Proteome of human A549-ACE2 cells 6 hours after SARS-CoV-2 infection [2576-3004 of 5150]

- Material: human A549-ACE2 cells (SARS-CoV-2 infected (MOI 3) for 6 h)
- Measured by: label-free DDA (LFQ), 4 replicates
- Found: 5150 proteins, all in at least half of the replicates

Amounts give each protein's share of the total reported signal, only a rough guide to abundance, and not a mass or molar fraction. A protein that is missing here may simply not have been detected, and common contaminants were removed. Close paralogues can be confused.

LGALS3 (Galectin-3): 24 ppm; EPS15 (Epidermal growth factor receptor substrate 15): 24 ppm; MAK16 (Protein MAK16 homolog): 24 ppm; QTRT1 (Queuine tRNA-ribosyltransferase catalytic subunit 1): 24 ppm; PPM1B (Protein phosphatase 1B): 24 ppm; CHMP5 (Charged multivesicular body protein 5): 24 ppm; NOL10 (Nucleolar protein 10): 24 ppm; ITGA3 (Integrin alpha-3): 24 ppm; TMEM256 (Transmembrane protein 256): 24 ppm; GGA1 (ADP-ribosylation factor-binding protein GGA1): 24 ppm; RCL1 (RNA 3'-terminal phosphate cyclase-like protein): 24 ppm; MAPK14 (Mitogen-activated protein kinase 14): 23 ppm; FLOT1 (Flotillin-1): 23 ppm; PIGS (GPI-anchor transamidase component PIGS): 23 ppm; GID8 (Glucose-induced degradation protein 8 homolog): 23 ppm; TERF2IP (Telomeric repeat-binding factor 2-interacting protein 1): 23 ppm; DDX51 (ATP-dependent RNA helicase DDX51): 23 ppm; PAK4 (Serine/threonine-protein kinase PAK 4): 23 ppm.
GBA1 (Lysosomal acid glucosylceramidase): 23 ppm; BCAT1 (Branched-chain-amino-acid aminotransferase, cytosolic): 23 ppm; DTD1 (D-aminoacyl-tRNA deacylase 1): 23 ppm; UBFD1 (Ubiquitin domain-containing protein UBFD1): 23 ppm; C11orf98 (Uncharacterized protein C11orf98): 23 ppm; ATPAF1 (ATP synthase mitochondrial F1 complex assembly factor 1): 23 ppm; ELP2 (Elongator complex protein 2): 23 ppm; UBE2G1 (Ubiquitin-conjugating enzyme E2 G1): 23 ppm; NT5C (5'(3')-deoxyribonucleotidase, cytosolic type): 23 ppm; TBC1D13 (TBC1 domain family member 13): 23 ppm; HPF1 (Histone PARylation factor 1): 23 ppm; GTF2H2/GTF2H2C (General transcription factor IIH subunit 2): 23 ppm; HAGH (Hydroxyacylglutathione hydrolase, mitochondrial): 23 ppm; WDR33 (pre-mRNA 3' end processing protein WDR33): 23 ppm; CKS2 (Cyclin-dependent kinases regulatory subunit 2): 23 ppm; PURA (Transcriptional activator protein Pur-alpha): 23 ppm; EXOC4 (Exocyst complex component 4): 23 ppm; SPRTN (DNA-dependent metalloprotease SPRTN): 23 ppm, detected in 2 of 4.
CHMP3 (Charged multivesicular body protein 3): 23 ppm; SDE2 (Splicing regulator SDE2): 23 ppm; WTAP (Pre-mRNA-splicing regulator WTAP): 23 ppm; YTHDC2 (3'-5' RNA helicase YTHDC2): 23 ppm; RRP8 (Ribosomal RNA-processing protein 8): 23 ppm; DNAJB6 (DnaJ homolog subfamily B member 6): 23 ppm; PPIL1 (Peptidyl-prolyl cis-trans isomerase-like 1): 23 ppm, detected in 3 of 4; AAMDC (Mth938 domain-containing protein): 23 ppm; VMA21 (Vacuolar ATPase assembly integral membrane protein VMA21): 23 ppm, detected in 3 of 4; ZMAT2 (Zinc finger matrin-type protein 2): 23 ppm; LPCAT1 (Lysophosphatidylcholine acyltransferase 1): 23 ppm; FDX1 (Adrenodoxin, mitochondrial): 23 ppm; MRPL2 (Large ribosomal subunit protein uL2m): 23 ppm, detected in 3 of 4; STX4 (Syntaxin-4): 23 ppm; PCYOX1 (Prenylcysteine oxidase 1): 23 ppm; MYO9A (Unconventional myosin-IXa): 23 ppm, detected in 2 of 4; CHAF1A (Chromatin assembly factor 1 subunit A): 23 ppm; LYRM7 (Complex III assembly factor LYRM7): 23 ppm.
TTC27 (Tetratricopeptide repeat protein 27): 23 ppm; EXOC1 (Exocyst complex component 1): 23 ppm; ZWINT (Outer kinetochore KNL1 complex subunit ZWINT): 23 ppm; GNA13 (Guanine nucleotide-binding protein subunit alpha-13): 23 ppm; ASF1B (Histone chaperone ASF1B): 23 ppm; OSBPL11 (Oxysterol-binding protein-related protein 11): 23 ppm; B2M (Beta-2-microglobulin): 23 ppm; FAIM (Fas apoptotic inhibitory molecule 1): 23 ppm; COMMD9 (COMM domain-containing protein 9): 22 ppm; MSI1 (RNA-binding protein Musashi homolog 1): 22 ppm; COX15 (Heme A synthase COX15): 22 ppm; TP53I3 (Quinone oxidoreductase PIG3): 22 ppm; SUMO3 (Small ubiquitin-related modifier 3): 22 ppm, detected in 3 of 4; GTPBP10 (GTP-binding protein 10): 22 ppm; NCDN (Neurochondrin): 22 ppm; UTP25 (U3 small nucleolar RNA-associated protein 25 homolog): 22 ppm; SMARCD2 (SWI/SNF-related matrix-associated actin-dependent regulator of chromatin subfamily D member 2): 22 ppm; ATP1B1 (Sodium/potassium-transporting ATPase subunit beta-1): 22 ppm.
IKBKG (NF-kappa-B essential modulator): 22 ppm; LPP (Lipoma-preferred partner): 22 ppm; RBM12B (RNA-binding protein 12B): 22 ppm; AKAP8L (A-kinase anchor protein 8-like): 22 ppm; FXN (Frataxin, mitochondrial): 22 ppm; SLC35A4 (SLC35A4 upstream open reading frame protein): 22 ppm; CDK9 (Cyclin-dependent kinase 9): 22 ppm; CMTR1 (Cap-specific mRNA (nucleoside-2'-O-)-methyltransferase 1): 22 ppm; HACL1 (2-hydroxyacyl-CoA lyase 1): 22 ppm; MAP1LC3B/MAP1LC3B2 (Microtubule-associated protein 1 light chain 3 beta): 22 ppm, detected in 3 of 4; TOLLIP (Toll-interacting protein): 22 ppm; CD63 (CD63 antigen): 22 ppm; DHX57 (Putative ATP-dependent RNA helicase DHX57): 22 ppm; ARL6IP4 (ADP-ribosylation factor-like protein 6-interacting protein 4): 22 ppm; GLYR1 (Cytokine-like nuclear factor N-PAC): 22 ppm; VIRMA (Protein virilizer homolog): 22 ppm; UBE2E1 (Ubiquitin-conjugating enzyme E2 E1): 22 ppm; CMBL (Carboxymethylenebutenolidase homolog): 22 ppm.
CNN2 (Calponin-2): 22 ppm; ABCF3 (ATP-binding cassette sub-family F member 3): 22 ppm; KNTC1 (Kinetochore-associated protein 1): 22 ppm; MRPL30 (Large ribosomal subunit protein uL30m): 22 ppm; C19orf53 (Leydig cell tumor 10 kDa protein homolog): 22 ppm; GPN1 (GPN-loop GTPase 1): 22 ppm; VPS52 (Vacuolar protein sorting-associated protein 52 homolog): 22 ppm; UTP11 (Probable U3 small nucleolar RNA-associated protein 11): 22 ppm; QNG1 (Queuosine 5'-phosphate N-glycosylase/hydrolase): 22 ppm; ABHD11 (sn-1-specific diacylglycerol lipase ABHD11): 22 ppm; VAC14 (Protein VAC14 homolog): 22 ppm; RLIG1 (RNA ligase 1): 22 ppm; ADPGK (ADP-dependent glucokinase): 22 ppm; UBE2Z (Ubiquitin-conjugating enzyme E2 Z): 22 ppm; HPCAL1/HPCA (Hippocalcin-like protein 1): 22 ppm; VPS33A (Vacuolar protein sorting-associated protein 33A): 22 ppm; CCDC22 (Coiled-coil domain-containing protein 22): 22 ppm; MAPK3 (Mitogen-activated protein kinase 3): 22 ppm.
SOAT1 (Sterol O-acyltransferase 1): 22 ppm; RAD18 (E3 ubiquitin-protein ligase RAD18): 22 ppm; GTF3C2 (General transcription factor 3C polypeptide 2): 22 ppm; CUL5 (Cullin-5): 22 ppm; FHOD1 (FH1/FH2 domain-containing protein 1): 22 ppm; SARS2 (Serine--tRNA ligase, mitochondrial): 22 ppm; EXOC5 (Exocyst complex component 5): 22 ppm; MRRF (Ribosome-recycling factor, mitochondrial): 21 ppm; NCBP3 (Nuclear cap-binding protein subunit 3): 21 ppm; FAM3C (Protein FAM3C): 21 ppm; ANKRD17 (Ankyrin repeat domain-containing protein 17): 21 ppm; ATP6V0C (V-type proton ATPase 16 kDa proteolipid subunit c): 21 ppm; HACD2 (Very-long-chain (3R)-3-hydroxyacyl-CoA dehydratase 2): 21 ppm; RBL1 (Retinoblastoma-like protein 1): 21 ppm, detected in 3 of 4; CCNK (Cyclin-K): 21 ppm; POLR2I (DNA-directed RNA polymerase II subunit RPB9): 21 ppm; SYNGR2 (Synaptogyrin-2): 21 ppm; MMTAG2 (Multiple myeloma tumor-associated protein 2): 21 ppm.
PPP1R2/PPP1R2B (Protein phosphatase inhibitor 2): 21 ppm; IWS1 (Protein IWS1 homolog): 21 ppm; CSNK1E (Casein kinase I isoform epsilon): 21 ppm; EIF4G3 (Eukaryotic translation initiation factor 4 gamma 3): 21 ppm; PSME3IP1 (PSME3-interacting protein): 21 ppm; ATP6V0A1 (V-type proton ATPase 116 kDa subunit a 1): 21 ppm; SSU72 (RNA polymerase II subunit A C-terminal domain phosphatase SSU72): 21 ppm; ORC4 (Origin recognition complex subunit 4): 21 ppm; ARL6IP1 (ADP-ribosylation factor-like protein 6-interacting protein 1): 21 ppm; DPP9 (Dipeptidyl peptidase 9): 21 ppm; ARPIN (Arpin): 21 ppm; PKN1 (Serine/threonine-protein kinase N1): 21 ppm; NDRG1 (Protein NDRG1): 21 ppm; FLYWCH2 (FLYWCH family member 2): 21 ppm; CDK5 (Cyclin-dependent kinase 5): 21 ppm; TAB1 (TGF-beta-activated kinase 1 and MAP3K7-binding protein 1): 21 ppm; METTL1 (tRNA (guanine-N(7)-)-methyltransferase): 21 ppm; NT5C3A (Cytosolic 5'-nucleotidase 3A): 21 ppm.
PSMG3 (Proteasome assembly chaperone 3): 21 ppm; KIN (DNA/RNA-binding protein KIN17): 21 ppm; MRPL48 (Large ribosomal subunit protein mL48): 21 ppm; AFG2A (ATPase family gene 2 protein homolog A): 21 ppm; TMED7/TICAM2 (Transmembrane emp24 domain-containing protein 7): 21 ppm; SIGMAR1 (Sigma non-opioid intracellular receptor 1): 21 ppm; DBR1 (Lariat debranching enzyme): 21 ppm; CHLSN (Protein cholesin): 21 ppm; EIF4EBP2 (Eukaryotic translation initiation factor 4E-binding protein 2): 21 ppm; ELF2 (ETS-related transcription factor Elf-2): 21 ppm, detected in 2 of 4; NUDT9 (ADP-ribose pyrophosphatase, mitochondrial): 21 ppm; NDUFA2 (NADH dehydrogenase [ubiquinone] 1 alpha subcomplex subunit 2): 21 ppm; OGFR (Opioid growth factor receptor): 20 ppm; NT5DC2 (5'-nucleotidase domain-containing protein 2): 20 ppm; PHF3 (PHD finger protein 3): 20 ppm; EDRF1 (Erythroid differentiation-related factor 1): 20 ppm; TMX3 (Protein disulfide-isomerase TMX3): 20 ppm; VPS25 (Vacuolar protein-sorting-associated protein 25): 20 ppm.
NDUFS7 (NADH dehydrogenase [ubiquinone] iron-sulfur protein 7, mitochondrial): 20 ppm; METTL3 (N(6)-adenosine-methyltransferase catalytic subunit METTL3): 20 ppm; STK24 (Serine/threonine-protein kinase 24): 20 ppm; DYNLT1 (Dynein light chain Tctex-type 1): 20 ppm; ISG20L2 (Interferon-stimulated 20 kDa exonuclease-like 2): 20 ppm; FUCA2 (Plasma alpha-L-fucosidase): 20 ppm; ARHGEF7 (Rho guanine nucleotide exchange factor 7): 20 ppm; GCDH (Glutaryl-CoA dehydrogenase, mitochondrial): 20 ppm; DERA (Deoxyribose-phosphate aldolase): 20 ppm; ZNF346 (Zinc finger protein 346): 20 ppm; MGST1 (Microsomal glutathione S-transferase 1): 20 ppm; AMPD2 (AMP deaminase 2): 20 ppm; RANBP9 (Ran-binding protein 9): 20 ppm; RNASEH2C (Ribonuclease H2 subunit C): 20 ppm, detected in 3 of 4; SSR3 (Translocon-associated protein subunit gamma): 20 ppm, detected in 3 of 4; RAP2C (Ras-related protein Rap-2c): 20 ppm; NT5C3B (7-methylguanosine phosphate-specific 5'-nucleotidase): 20 ppm; MRPS17 (Small ribosomal subunit protein uS17m): 20 ppm.
MACROD1 (ADP-ribose glycohydrolase MACROD1): 20 ppm; TP53RK (EKC/KEOPS complex subunit TP53RK): 20 ppm; GMPPB (Mannose-1-phosphate guanylyltransferase catalytic subunit beta): 20 ppm; ATAD3B (ATPase family AAA domain-containing protein 3B): 20 ppm; TSPAN6 (Tetraspanin-6): 20 ppm; TFB2M (Dimethyladenosine transferase 2, mitochondrial): 20 ppm; MKLN1 (Muskelin): 20 ppm; KGD4 (Alpha-ketoglutarate dehydrogenase component 4): 20 ppm; GLB1 (Beta-galactosidase): 20 ppm; ALKBH5 (RNA demethylase ALKBH5): 20 ppm; TFCP2 (Alpha-globin transcription factor CP2): 20 ppm; SCPEP1 (Retinoid-inducible serine carboxypeptidase): 20 ppm; FOXK1 (Forkhead box protein K1): 20 ppm; NKAP (NF-kappa-B-activating protein): 20 ppm; RALA (Ras-related protein Ral-A): 20 ppm; MEMO1 (Protein MEMO1): 20 ppm; ABI1 (Abl interactor 1): 20 ppm; CPD (Carboxypeptidase D): 20 ppm.
MECP2 (Methyl-CpG-binding protein 2): 20 ppm; RRP9 (U3 small nucleolar RNA-interacting protein 2): 20 ppm; NELFE (Negative elongation factor E): 20 ppm; UBE3C (Ubiquitin-protein ligase E3C): 20 ppm; UBR7 (Putative E3 ubiquitin-protein ligase UBR7): 20 ppm; IMP4 (U3 small nucleolar ribonucleoprotein protein IMP4): 20 ppm; RBM6 (RNA-binding protein 6): 20 ppm; ECD (Protein ecdysoneless homolog): 20 ppm; NUP35 (Nucleoporin NUP35): 20 ppm; RSL24D1 (Probable ribosome biogenesis protein RLP24): 20 ppm; MRPL47 (Large ribosomal subunit protein uL29m): 20 ppm; SFSWAP (Splicing factor, suppressor of white-apricot homolog): 20 ppm; OSTC (Oligosaccharyltransferase complex subunit OSTC): 20 ppm, detected in 3 of 4; GUK1 (Guanylate kinase): 19 ppm; MRFAP1 (MORF4 family-associated protein 1): 19 ppm; STK4 (Serine/threonine-protein kinase 4): 19 ppm; ARFGAP2 (ADP-ribosylation factor GTPase-activating protein 2): 19 ppm; APOO (MICOS complex subunit MIC26): 19 ppm.
PRKCI (Protein kinase C iota type): 19 ppm; ATG4B (Cysteine protease ATG4B): 19 ppm; NAF1 (H/ACA ribonucleoprotein complex non-core subunit NAF1): 19 ppm, detected in 3 of 4; SHPK (Sedoheptulokinase): 19 ppm; EXOSC9 (Exosome complex component RRP45): 19 ppm; NDUFAF3 (NADH dehydrogenase [ubiquinone] 1 alpha subcomplex assembly factor 3): 19 ppm; POLD2 (DNA polymerase delta subunit 2): 19 ppm; ABCC1 (Multidrug resistance-associated protein 1): 19 ppm; APPL1 (DCC-interacting protein 13-alpha): 19 ppm; STRN4 (Striatin-4): 19 ppm; PTPN23 (Tyrosine-protein phosphatase non-receptor type 23): 19 ppm; STEEP1 (STING ER exit protein): 19 ppm; RPL26L1 (Ribosomal protein uL24-like): 19 ppm; ZNF24 (Zinc finger protein 24): 19 ppm; POLR2J/POLR2J3/POLR2J2 (DNA-directed RNA polymerase II subunit RPB11-a): 19 ppm; HAUS6 (HAUS augmin-like complex subunit 6): 19 ppm; VAMP7 (Vesicle-associated membrane protein 7): 19 ppm; TIMMDC1 (Complex I assembly factor TIMMDC1, mitochondrial): 19 ppm.
TNS3 (Tensin-3): 19 ppm; AK3 (GTP:AMP phosphotransferase AK3, mitochondrial): 19 ppm; MSTO1 (Protein misato homolog 1): 19 ppm; HS1BP3 (HCLS1-binding protein 3): 19 ppm; SH3GLB2 (Endophilin-B2): 19 ppm; NUDT2 (Bis(5'-nucleosyl)-tetraphosphatase [asymmetrical]): 19 ppm; TBK1 (Serine/threonine-protein kinase TBK1): 19 ppm; HIGD2A (HIG1 domain family member 2A, mitochondrial): 19 ppm; ELOA (Elongin-A): 19 ppm; SRBD1 (S1 RNA-binding domain-containing protein 1): 19 ppm; TRIM24 (Transcription intermediary factor 1-alpha): 19 ppm; MINPP1 (Multiple inositol polyphosphate phosphatase 1): 19 ppm; TXNL4A (Thioredoxin-like protein 4A): 19 ppm; RBBP5 (Retinoblastoma-binding protein 5): 19 ppm; SLC25A4 (ADP/ATP translocase 1): 19 ppm; UBE2A (Ubiquitin-conjugating enzyme E2 A): 19 ppm; ARHGEF2 (Rho guanine nucleotide exchange factor 2): 19 ppm; MID1 (E3 ubiquitin-protein ligase Midline-1): 19 ppm.
RMDN3 (Regulator of microtubule dynamics protein 3): 19 ppm; PSMG4 (Proteasome assembly chaperone 4): 19 ppm; NFYC (Nuclear transcription factor Y subunit gamma): 19 ppm; CUTC (Copper homeostasis protein cutC homolog): 19 ppm; SLC33A1 (Acetyl-coenzyme A transporter 1): 19 ppm; DIDO1 (Death-inducer obliterator 1): 19 ppm; RHOT2 (Mitochondrial Rho GTPase 2): 19 ppm; GCA (Grancalcin): 19 ppm; CHCHD4 (Mitochondrial intermembrane space import and assembly protein 40): 19 ppm; SCAF11 (Protein SCAF11): 19 ppm; RTF1 (RNA polymerase-associated protein RTF1 homolog): 19 ppm; GCSH (Glycine cleavage system H protein, mitochondrial): 19 ppm; PI4KB (Phosphatidylinositol 4-kinase beta): 19 ppm; MISP (Mitotic interactor and substrate of PLK1): 19 ppm; NUDT16 (U8 snoRNA-decapping enzyme): 19 ppm; DNAJC13 (DnaJ homolog subfamily C member 13): 19 ppm; RNF214 (RING finger protein 214): 19 ppm; TNPO2 (Transportin-2): 19 ppm.
STX18 (Syntaxin-18): 18 ppm; PRPF38B (Pre-mRNA-splicing factor 38B): 18 ppm; SMAP1 (Stromal membrane-associated protein 1): 18 ppm; CCDC97 (Coiled-coil domain-containing protein 97): 18 ppm; FDFT1 (Squalene synthase): 18 ppm; GTF3C3 (General transcription factor 3C polypeptide 3): 18 ppm; TRIM16 (Tripartite motif-containing protein 16): 18 ppm; POLRMT (DNA-directed RNA polymerase, mitochondrial): 18 ppm; TIMELESS (Protein timeless homolog): 18 ppm; NDUFA12 (NADH dehydrogenase [ubiquinone] 1 alpha subcomplex subunit 12): 18 ppm; OSBPL9 (Oxysterol-binding protein-related protein 9): 18 ppm; AP2S1 (AP-2 complex subunit sigma): 18 ppm; EGFR (Epidermal growth factor receptor): 18 ppm; WARS2 (Tryptophan--tRNA ligase, mitochondrial): 18 ppm; PREPL (Prolyl endopeptidase-like): 18 ppm; PRKAA1 (5'-AMP-activated protein kinase catalytic subunit alpha-1): 18 ppm; ISY1 (Pre-mRNA-splicing factor ISY1 homolog): 18 ppm; CC2D1A (Coiled-coil and C2 domain-containing protein 1A): 18 ppm.
PHIP (PH-interacting protein): 18 ppm; MED1 (Mediator of RNA polymerase II transcription subunit 1): 18 ppm, detected in 3 of 4; DNM1 (Dynamin-1): 18 ppm; GGPS1 (Geranylgeranyl pyrophosphate synthase): 18 ppm; OXCT1 (Succinyl-CoA:3-ketoacid coenzyme A transferase 1, mitochondrial): 18 ppm; EXOC8 (Exocyst complex component 8): 18 ppm; COQ8A (Atypical kinase COQ8A, mitochondrial): 18 ppm; MRPL55 (Large ribosomal subunit protein mL55): 18 ppm; WDR74 (WD repeat-containing protein 74): 18 ppm; KIF2C (Kinesin-like protein KIF2C): 18 ppm; CHTOP (Chromatin target of PRMT1 protein): 18 ppm, detected in 3 of 4; ALDH16A1 (Aldehyde dehydrogenase family 16 member A1): 18 ppm; POGLUT3 (Protein O-glucosyltransferase 3): 18 ppm; LAMTOR4 (Ragulator complex protein LAMTOR4): 18 ppm; DPM3 (Dolichol-phosphate mannosyltransferase subunit 3): 18 ppm; YTHDC1 (YTH domain-containing protein 1): 18 ppm; VPS28 (Vacuolar protein sorting-associated protein 28 homolog): 18 ppm; ADD3 (Gamma-adducin): 18 ppm.
PPP6R1 (Serine/threonine-protein phosphatase 6 regulatory subunit 1): 18 ppm; MRPS12 (Small ribosomal subunit protein uS12m): 18 ppm; CUSTOS (Protein CUSTOS): 18 ppm; PAPSS2 (Bifunctional 3'-phosphoadenosine 5'-phosphosulfate synthase 2): 18 ppm; RTCA (RNA 3'-terminal phosphate cyclase): 17 ppm; UNC119B (Protein unc-119 homolog B): 17 ppm; HDHD2 (Haloacid dehalogenase-like hydrolase domain-containing protein 2): 17 ppm; WDR70 (WD repeat-containing protein 70): 17 ppm; DHRS4/DHRS4L2 (Dehydrogenase/reductase SDR family member 4): 17 ppm; ALDH5A1 (Succinate-semialdehyde dehydrogenase, mitochondrial): 17 ppm; TP53BP2 (Apoptosis-stimulating of p53 protein 2): 17 ppm; DNAJC3 (DnaJ homolog subfamily C member 3): 17 ppm; HSD17B11 (Estradiol 17-beta-dehydrogenase 11): 17 ppm; TSR2 (Pre-rRNA-processing protein TSR2 homolog): 17 ppm; PIK3R4 (Phosphoinositide 3-kinase regulatory subunit 4): 17 ppm; PAWR (PRKC apoptosis WT1 regulator protein): 17 ppm; VPS26B (Vacuolar protein sorting-associated protein 26B): 17 ppm; SENP3 (Sentrin-specific protease 3): 17 ppm.
TOX4 (TOX high mobility group box family member 4): 17 ppm; TRAFD1 (TRAF-type zinc finger domain-containing protein 1): 17 ppm; ERCC6L (DNA excision repair protein ERCC-6-like): 17 ppm; ATP13A1 (Endoplasmic reticulum transmembrane helix translocase): 17 ppm; SPECC1L (Cytospin-A): 17 ppm; CDC45 (Cell division control protein 45 homolog): 17 ppm; DPYSL4 (Dihydropyrimidinase-related protein 4): 17 ppm; RMND5A (E3 ubiquitin-protein transferase RMND5A): 17 ppm; PARVB (Beta-parvin): 17 ppm; SGPL1 (Sphingosine-1-phosphate lyase 1): 17 ppm; TDP2 (Tyrosyl-DNA phosphodiesterase 2): 17 ppm; IQGAP2 (Ras GTPase-activating-like protein IQGAP2): 17 ppm; SRA1 (Steroid receptor RNA activator 1): 17 ppm; PAK1IP1 (p21-activated protein kinase-interacting protein 1): 17 ppm; MRPS30 (Large ribosomal subunit protein mL65): 17 ppm; CDC27 (Cell division cycle protein 27 homolog): 17 ppm; BCL2L13 (Bcl-2-like protein 13): 17 ppm; FASTKD2 (FAST kinase domain-containing protein 2, mitochondrial): 17 ppm.
YRDC (Threonylcarbamoyl-AMP synthase): 17 ppm; CHD8 (Chromodomain-helicase-DNA-binding protein 8): 17 ppm; SPTBN2 (Spectrin beta chain, non-erythrocytic 2): 17 ppm; TCEAL4 (Transcription elongation factor A protein-like 4): 17 ppm; IST1 (IST1 homolog): 17 ppm; GNG12 (Guanine nucleotide-binding protein G(I)/G(S)/G(O) subunit gamma-12): 17 ppm; UPF2 (Regulator of nonsense transcripts 2): 17 ppm; EIF2B5 (Translation initiation factor eIF2B subunit epsilon): 17 ppm; BRAT1 (Integrator complex assembly factor BRAT1): 17 ppm; SLX9 (Ribosome biogenesis protein SLX9 homolog): 17 ppm; NDUFB3 (NADH dehydrogenase [ubiquinone] 1 beta subcomplex subunit 3): 17 ppm; NOM1 (Nucleolar MIF4G domain-containing protein 1): 17 ppm; ARL2 (ADP-ribosylation factor-like protein 2): 17 ppm; NDUFB4 (NADH dehydrogenase [ubiquinone] 1 beta subcomplex subunit 4): 17 ppm; MICOS13 (MICOS complex subunit MIC13): 17 ppm; DNPEP (Aspartyl aminopeptidase): 17 ppm; NFU1 (NFU1 iron-sulfur cluster scaffold homolog, mitochondrial): 17 ppm; ARG2 (Arginase-2, mitochondrial): 17 ppm.
NAA35 (N-alpha-acetyltransferase 35, NatC auxiliary subunit): 17 ppm; THYN1 (Thymocyte nuclear protein 1): 17 ppm; RABEP1 (Rab GTPase-binding effector protein 1): 17 ppm; FKBP15 (FK506-binding protein 15): 17 ppm; PTK2 (Focal adhesion kinase 1): 17 ppm; RABGGTA (Geranylgeranyl transferase type-2 subunit alpha): 17 ppm; FAH (Fumarylacetoacetase): 17 ppm; MORF4L2 (Mortality factor 4-like protein 2): 17 ppm; MAN2B1 (Lysosomal alpha-mannosidase): 17 ppm; ERAL1 (GTPase Era, mitochondrial): 17 ppm; SLC27A4 (Long-chain fatty acid transport protein 4): 17 ppm; NDUFA7 (NADH dehydrogenase [ubiquinone] 1 alpha subcomplex subunit 7): 17 ppm; GEMIN2 (Gem-associated protein 2): 17 ppm; TJP2 (Tight junction protein 2): 17 ppm; NDUFB6 (NADH dehydrogenase [ubiquinone] 1 beta subcomplex subunit 6): 17 ppm; JAGN1 (Protein jagunal homolog 1): 17 ppm; UBE4B (Ubiquitin conjugation factor E4 B): 17 ppm; GNA11 (Guanine nucleotide-binding protein subunit alpha-11): 17 ppm.
ASCC2 (Activating signal cointegrator 1 complex subunit 2): 17 ppm; DDX49 (Probable ATP-dependent RNA helicase DDX49): 16 ppm; DMAP1 (DNA methyltransferase 1-associated protein 1): 16 ppm; KCTD15 (BTB/POZ domain-containing protein KCTD15): 16 ppm; ERLIN1 (Erlin-1): 16 ppm; SERF2 (Small EDRK-rich factor 2): 16 ppm; RCOR1 (REST corepressor 1): 16 ppm; CREBBP (CREB-binding protein): 16 ppm; DUS3L (tRNA-dihydrouridine(47) synthase [NAD(P)(+)]-like): 16 ppm; MAGED1 (Melanoma-associated antigen D1): 16 ppm; NECAP2 (Adaptin ear-binding coat-associated protein 2): 16 ppm; FADS2 (Acyl-CoA 6-desaturase): 16 ppm; TLE4 (Transducin-like enhancer protein 4): 16 ppm; RBM33 (RNA-binding protein 33): 16 ppm; CHAF1B (Chromatin assembly factor 1 subunit B): 16 ppm; DPF2 (Zinc finger protein ubi-d4): 16 ppm; ATP6AP1 (V-type proton ATPase subunit S1): 16 ppm; RMDN1 (Regulator of microtubule dynamics protein 1): 16 ppm.
LLPH (Protein LLP homolog): 16 ppm; NBDY (Negative regulator of P-body association): 16 ppm; SLC38A2 (Sodium-coupled neutral amino acid symporter 2): 16 ppm; UBE3A (Ubiquitin-protein ligase E3A): 16 ppm; SQOR (Sulfide:quinone oxidoreductase, mitochondrial): 16 ppm; COQ9 (Ubiquinone biosynthesis protein COQ9, mitochondrial): 16 ppm; CMAS (N-acylneuraminate cytidylyltransferase): 16 ppm; ABCB7 (Iron-sulfur clusters transporter ABCB7, mitochondrial): 16 ppm; MAIP1 (m-AAA protease-interacting protein 1, mitochondrial): 16 ppm; TRNT1 (CCA tRNA nucleotidyltransferase 1, mitochondrial): 16 ppm; PAXBP1 (PAX3- and PAX7-binding protein 1): 16 ppm; NPC2 (NPC intracellular cholesterol transporter 2): 16 ppm; RBBP9 (Serine hydrolase RBBP9): 16 ppm, detected in 3 of 4; EIF4E2 (Eukaryotic translation initiation factor 4E type 2): 16 ppm; MRPS24 (Small ribosomal subunit protein uS3m): 16 ppm; ANLN (Anillin): 16 ppm; P4HA2 (Prolyl 4-hydroxylase subunit alpha-2): 16 ppm; SLC39A14 (Metal cation symporter ZIP14): 16 ppm.
WASHC5 (WASH complex subunit 5): 16 ppm; BUD23 (18S rRNA (guanine-N(7))-methyltransferase): 16 ppm; PDCD2L (Programmed cell death protein 2-like): 16 ppm; TUBB8/TUBB8B (Tubulin beta-8 chain): 16 ppm, detected in 2 of 4; RNF126 (E3 ubiquitin-protein ligase RNF126): 16 ppm; ANAPC1 (Anaphase-promoting complex subunit 1): 16 ppm; MRPS14 (Small ribosomal subunit protein uS14m): 16 ppm; PPP1R14B (Protein phosphatase 1 regulatory subunit 14B): 16 ppm, detected in 3 of 4; EEFSEC (Selenocysteine-specific elongation factor): 16 ppm; NAGK (N-acetyl-D-glucosamine kinase): 16 ppm; DDX55 (ATP-dependent RNA helicase DDX55): 16 ppm; PTP4A2/PTP4A1 (Protein tyrosine phosphatase type IVA 2): 16 ppm; REXO4 (RNA exonuclease 4): 16 ppm; CASK (Peripheral plasma membrane protein CASK): 16 ppm; UBE2G2 (Ubiquitin-conjugating enzyme E2 G2): 16 ppm.